== Dgcr6 (Protein DGCR6), Mus musculus [O35347] ==

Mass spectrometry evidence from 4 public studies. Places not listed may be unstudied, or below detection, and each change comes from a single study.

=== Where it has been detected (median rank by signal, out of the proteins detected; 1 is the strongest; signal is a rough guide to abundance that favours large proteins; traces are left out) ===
  Th17 cells; #3900 of 6000 (1 study)
  embryonic fibroblasts; #5700 of 8800 (1 study)

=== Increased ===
  TLR9 ligand added vs none, in wild-type B cells stimulated with anti-IgM and anti-CD40, in splenic CD23+ B cells from mice, purified and stimulated in vitro: 1.4x (n=4)
  4 weeks vs 1 week of age, in brain of C57BL/6J mice: 1.9x (n=9)
  4 weeks vs 1 week of age, in spleen of C57BL/6J mice: 1.6x (n=10)